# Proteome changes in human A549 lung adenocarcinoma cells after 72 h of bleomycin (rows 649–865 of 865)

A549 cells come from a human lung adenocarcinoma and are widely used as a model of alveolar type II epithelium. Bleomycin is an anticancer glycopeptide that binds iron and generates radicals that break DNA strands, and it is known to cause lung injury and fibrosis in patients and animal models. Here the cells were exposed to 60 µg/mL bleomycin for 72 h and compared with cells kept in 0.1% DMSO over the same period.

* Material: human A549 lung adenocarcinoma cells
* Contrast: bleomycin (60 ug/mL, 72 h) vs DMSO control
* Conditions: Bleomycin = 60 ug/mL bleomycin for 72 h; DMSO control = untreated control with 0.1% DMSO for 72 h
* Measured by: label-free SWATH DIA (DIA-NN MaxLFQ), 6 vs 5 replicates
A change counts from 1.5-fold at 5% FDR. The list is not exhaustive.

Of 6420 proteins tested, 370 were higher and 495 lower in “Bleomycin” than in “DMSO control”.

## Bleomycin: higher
* EPB41L1 Band 4.1-like protein 1  1.5×
* NPC1 NPC intracellular cholesterol transporter 1  1.5×
* ABHD14B Putative protein-lysine deacylase ABHD14B  1.5×
* INA Alpha-internexin  1.5×
* CAPNS1 Calpain small subunit 1  1.5×
* VPS11 Vacuolar protein sorting-associated protein 11 homolog  1.5×
* PHPT1 14 kDa phosphohistidine phosphatase  1.5×
* GBA1 Lysosomal acid glucosylceramidase  1.5×
* SLC9A8 Sodium/hydrogen exchanger 8  1.5×
* TAP2 Antigen peptide transporter 2  1.5×
* SERPINB1 Leukocyte elastase inhibitor  1.5×
* SPECC1 Cytospin-B  1.5×
* MAP1LC3B2/MAP1LC3B Microtubule-associated protein 1 light chain 3 beta 2  1.5×
* PDLIM7 PDZ and LIM domain protein 7  1.5×
* PEX1 Peroxisomal ATPase PEX1  1.5×
* PAPPA Pappalysin-1  1.5×
* HEXA Beta-hexosaminidase subunit alpha  1.5×
* UNC13D Protein unc-13 homolog D  1.5×
* LAMP1 Lysosome-associated membrane glycoprotein 1  1.5×
* GDAP2 Ganglioside-induced differentiation-associated protein 2  1.5×
* EI24 Etoposide-induced protein 2.4 homolog  1.5×
* MBOAT7 Membrane-bound acylglycerophosphatidylinositol O-acyltransferase MBOAT7  1.5×
* RDH8 Retinol dehydrogenase 8  1.5×
* TRIP10 Cdc42-interacting protein 4  1.5×
* PITPNM1 Membrane-associated phosphatidylinositol transfer protein 1  1.5×
* SMPDL3A Cyclic GMP-AMP phosphodiesterase SMPDL3A  1.5×
* PTGES Prostaglandin E synthase  1.5×
* PSME2 Proteasome activator complex subunit 2  1.5×
* EEA1 Early endosome antigen 1  1.5×
* EHHADH Peroxisomal bifunctional enzyme  1.5×
* FBXL18 F-box/LRR-repeat protein 18  1.5×
* DENND3 DENN domain-containing protein 3  1.5×
* SDR39U1 Epimerase family protein SDR39U1  1.5×
* CAPG Macrophage-capping protein  1.5×
* CDK5 Cyclin-dependent kinase 5  1.5×
* PPP1R12C Protein phosphatase 1 regulatory subunit 12C  1.5×
* PALMD Palmdelphin  1.5×
* APOBEC3F DNA dC->dU-editing enzyme APOBEC-3F  1.5×
* FKBP10 Peptidyl-prolyl cis-trans isomerase FKBP10  1.5×
* IDS Iduronate 2-sulfatase  1.5×
* VAMP8 Vesicle-associated membrane protein 8  1.5×
* GLRX Glutaredoxin-1  1.5×
* CTIF CBP80/20-dependent translation initiation factor  1.5×
* TNFAIP8 Tumor necrosis factor alpha-induced protein 8  1.5×
* MIGA1 Mitoguardin 1  1.5×
* SNX18 Sorting nexin-18  1.5×
* UBE2H Ubiquitin-conjugating enzyme E2 H  1.5×
* ACOX1 Peroxisomal acyl-coenzyme A oxidase 1  1.5×
* TMEM190 Transmembrane protein 190  1.5×
* DVL3 Segment polarity protein dishevelled homolog DVL-3  1.5×
* FADS3 Fatty acid desaturase 3  1.5×
* TAX1BP3 Tax1-binding protein 3  1.5×
* EHD1 EH domain-containing protein 1  1.5×
* ERGIC1 Endoplasmic reticulum-Golgi intermediate compartment protein 1  1.5×
* SIL1 Nucleotide exchange factor SIL1  1.5×
* LAMTOR3 Ragulator complex protein LAMTOR3  1.5×
* CD59 CD59 glycoprotein  1.5×
* CDR2L Cerebellar degeneration-related protein 2-like  1.5×
* PRKAA1 5'-AMP-activated protein kinase catalytic subunit alpha-1  1.5×

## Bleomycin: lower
* RTN4RL2 Reticulon-4 receptor-like 2  1.6×
* CCNL1 Cyclin-L1  1.6×
* MEN1 Menin  1.6×
* PPIH Peptidyl-prolyl cis-trans isomerase H  1.6×
* CASP2 Caspase-2  1.6×
* CHD4 Chromodomain-helicase-DNA-binding protein 4  1.6×
* KAT8 Histone acetyltransferase KAT8  1.6×
* JPT1 Jupiter microtubule associated homolog 1  1.6×
* MARCKS Myristoylated alanine-rich C-kinase substrate  1.6×
* DCP2 m7GpppN-mRNA hydrolase  1.6×
* PDS5B Sister chromatid cohesion protein PDS5 homolog B  1.6×
* SPRY4 Protein sprouty homolog 4  1.6×
* LRRC58 Leucine-rich repeat-containing protein 58  1.6×
* SSRP1 FACT complex subunit SSRP1  1.6×
* JMJD1C Probable JmjC domain-containing histone demethylation protein 2C  1.6×
* ADNP Activity-dependent neuroprotector homeobox protein  1.6×
* ZCCHC3 Zinc finger CCHC domain-containing protein 3  1.6×
* ACIN1 Apoptotic chromatin condensation inducer in the nucleus  1.6×
* SMC6 Structural maintenance of chromosomes protein 6  1.6×
* CHST8 Carbohydrate sulfotransferase 8  1.6×
* ENPP1 Ectonucleotide pyrophosphatase/phosphodiesterase family member 1  1.6×
* TAF4 Transcription initiation factor TFIID subunit 4  1.6×
* FKBP14 Peptidyl-prolyl cis-trans isomerase FKBP14  1.6×
* PATL1 Protein PAT1 homolog 1  1.6×
* TRIM28 Transcription intermediary factor 1-beta  1.6×
* SLC7A1 High affinity cationic amino acid transporter 1  1.6×
* KCTD12 BTB/POZ domain-containing protein KCTD12  1.6×
* HMGXB4 HMG domain-containing protein 4  1.6×
* ERF ETS domain-containing transcription factor ERF  1.6×
* LIG1 DNA ligase 1  1.6×
* REPIN1 DNA-binding protein REPIN1  1.6×
* RSBN1L Lysine-specific demethylase RSBN1L  1.6×
* CNTN1 Contactin-1  1.6×
* ZFX Zinc finger X-chromosomal protein  1.6×
* ALKBH5 RNA demethylase ALKBH5  1.6×
* UBTF Nucleolar transcription factor 1  1.6×
* GRK6 G protein-coupled receptor kinase 6  1.6×
* CWC27 Spliceosome-associated protein CWC27 homolog  1.6×
* HDAC2 Histone deacetylase 2  1.6×
* MORF4L1 Mortality factor 4-like protein 1  1.6×
* RBPJ Recombining binding protein suppressor of hairless  1.6×
* NNMT Nicotinamide N-methyltransferase  1.6×
* FGFR4 Fibroblast growth factor receptor 4  1.6×
* ALYREF THO complex subunit 4  1.6×
* SPICE1 Spindle and centriole-associated protein 1  1.6×
* BUD31 Protein BUD31 homolog  1.6×
* FRMD3 FERM domain-containing protein 3  1.6×
* SERBP1 SERPINE1 mRNA-binding protein 1  1.6×
* NAV1 Neuron navigator 1  1.6×
* DCK Deoxycytidine kinase  1.6×
* KHDC4 KH homology domain-containing protein 4  1.6×
* CDC42EP4 Cdc42 effector protein 4  1.6×
* CDK2 Cyclin-dependent kinase 2  1.6×
* SMARCA5 SWI/SNF-related matrix-associated actin-dependent regulator of chromatin subfamily A member 5  1.6×
* CEMIP Cell migration-inducing and hyaluronan-binding protein  1.6×
* CPLX2 Complexin-2  1.6×
* DPF2 Zinc finger protein ubi-d4  1.6×
* ANKS4B Ankyrin repeat and SAM domain-containing protein 4B  1.6×
* KCTD3 BTB/POZ domain-containing protein KCTD3  1.6×
* FADS2 Acyl-CoA 6-desaturase  1.6×
* CXADR Coxsackievirus and adenovirus receptor  1.6×
* DHX34 Probable ATP-dependent RNA helicase DHX34  1.6×
* NIBAN1 Protein Niban 1  1.6×
* SMARCAD1 SWI/SNF-related matrix-associated actin-dependent regulator of chromatin subfamily A containing DEAD/H box 1  1.6×
* TCEA1 Transcription elongation factor A protein 1  1.6×
* SRSF2 Serine/arginine-rich splicing factor 2  1.6×
* NUP50 Nuclear pore complex protein Nup50  1.6×
* RYBP RING1 and YY1-binding protein  1.6×
* PLA2G4A Cytosolic phospholipase A2  1.6×
* GATAD2A Transcriptional repressor p66-alpha  1.6×
* NSMCE2 E3 SUMO-protein ligase NSE2  1.6×
* PRPF38B Pre-mRNA-splicing factor 38B  1.6×
* SMARCD1 SWI/SNF-related matrix-associated actin-dependent regulator of chromatin subfamily D member 1  1.6×
* TLE3 Transducin-like enhancer protein 3  1.6×
* PAF1 RNA polymerase II-associated factor 1 homolog  1.6×
* STEAP1 STEAP1 protein  1.6×
* USP39 Ubiquitin carboxyl-terminal hydrolase 39  1.6×
* QSER1 Glutamine and serine-rich protein 1  1.6×
* ZNF512 Zinc finger protein 512  1.6×
* NSRP1 Nuclear speckle splicing regulatory protein 1  1.6×
* ACYP1 Acylphosphatase-1  1.6×
* PARP1 Poly [ADP-ribose] polymerase 1  1.6×
* TERF1 Telomeric repeat-binding factor 1  1.6×
* ADH6 Alcohol dehydrogenase 6  1.6×
* RNF2 E3 ubiquitin-protein ligase RING2  1.6×
* RNPS1 RNA-binding protein with serine-rich domain 1  1.6×
* NFIA Nuclear factor 1 A-type  1.6×
* SART1 U4/U6.U5 tri-snRNP-associated protein 1  1.6×
* SAP130 Histone deacetylase complex subunit SAP130  1.6×
* HMGN2 Non-histone chromosomal protein HMG-17  1.6×
* ARID4B AT-rich interactive domain-containing protein 4B  1.6×
* BCL3 B-cell lymphoma 3 protein  1.6×
* DCUN1D5 DCN1-like protein 5  1.6×
* ISG20 Interferon-stimulated gene 20 kDa protein  1.6×
* DKK1 Dickkopf-related protein 1  1.5×
* COX6B1 Cytochrome c oxidase subunit 6B1  1.5×
* RNF40 E3 ubiquitin-protein ligase BRE1B  1.5×
* EGLN1 Egl nine homolog 1  1.5×
* KDM1A Lysine-specific histone demethylase 1A  1.5×
* DYNC2I1 Cytoplasmic dynein 2 intermediate chain 1  1.5×
* DPYSL5 Dihydropyrimidinase-related protein 5  1.5×
* CEBPB CCAAT/enhancer-binding protein beta  1.5×
* EIF4B Eukaryotic translation initiation factor 4B  1.5×
* MAP3K20 Mitogen-activated protein kinase kinase kinase 20  1.5×
* SETD2 Histone-lysine N-methyltransferase SETD2  1.5×
* RCC2 Protein RCC2  1.5×
* AAR2 Protein AAR2 homolog  1.5×
* CWF19L1 CWF19-like protein 1  1.5×
* PRPF3 U4/U6 small nuclear ribonucleoprotein Prp3  1.5×
* TYMS Thymidylate synthase  1.5×
* CCDC71L Coiled-coil domain-containing protein 71L  1.5×
* NSMCE3 Non-structural maintenance of chromosomes element 3 homolog  1.5×
* CRNKL1 Crooked neck-like protein 1  1.5×
* CTR9 RNA polymerase-associated protein CTR9 homolog  1.5×
* NFYC Nuclear transcription factor Y subunit gamma  1.5×
* CBX8 Chromobox protein homolog 8  1.5×
* RTTN Rotatin  1.5×
* KAT7 Histone acetyltransferase KAT7  1.5×
* TOP1 DNA topoisomerase 1  1.5×
* CPSF3 Cleavage and polyadenylation specificity factor subunit 3  1.5×
* LEO1 RNA polymerase-associated protein LEO1  1.5×
* AAAS Aladin  1.5×
* PPAT Amidophosphoribosyltransferase  1.5×
* NR2C2 Nuclear receptor subfamily 2 group C member 2  1.5×
* KLF13 Krueppel-like factor 13  1.5×
* BRPF1 Peregrin  1.5×
* SLC12A2 Solute carrier family 12 member 2  1.5×
* WAC WW domain-containing adapter protein with coiled-coil  1.5×
* NAF1 H/ACA ribonucleoprotein complex non-core subunit NAF1  1.5×
* TFPI Tissue factor pathway inhibitor  1.5×
* GPKOW G-patch domain and KOW motifs-containing protein  1.5×
* CIAO3 Cytosolic iron-sulfur assembly component 3  1.5×
* PIAS4 E3 SUMO-protein ligase PIAS4  1.5×
* TEAD1 Transcriptional enhancer factor TEF-1  1.5×
* CYP51A1 Lanosterol 14-alpha demethylase  1.5×
* FAM241A Uncharacterized protein FAM241A  1.5×
* R3HDM1 R3H domain-containing protein 1  1.5×
* ZMYM4 Zinc finger MYM-type protein 4  1.5×
* HSPBP1 Hsp70-binding protein 1  1.5×
* DDX50 ATP-dependent RNA helicase DDX50  1.5×
* ACTR5 Actin-related protein 5  1.5×
* GATAD2B Transcriptional repressor p66-beta  1.5×
* MED24 Mediator of RNA polymerase II transcription subunit 24  1.5×
* HSP90AA4P Putative heat shock protein HSP 90-alpha A4  1.5×
* BRD8 Bromodomain-containing protein 8  1.5×
* CEP41 Centrosomal protein of 41 kDa  1.5×
* RXRB Retinoic acid receptor RXR-beta  1.5×
* GTF3C4 General transcription factor 3C polypeptide 4  1.5×
* NEDD1 Protein NEDD1  1.5×
* CHGA Chromogranin-A  1.5×
* IGSF3 Immunoglobulin superfamily member 3  1.5×
* AK6 Adenylate kinase isoenzyme 6  1.5×
* ALDOC Fructose-bisphosphate aldolase C  1.5×
* HNF1B Hepatocyte nuclear factor 1-beta  1.5×
* DDX55 ATP-dependent RNA helicase DDX55  1.5×
* MTA2 Metastasis-associated protein MTA2  1.5×
* THSD7A Thrombospondin type-1 domain-containing protein 7A  1.5×
* METAP2 Methionine aminopeptidase 2  1.5×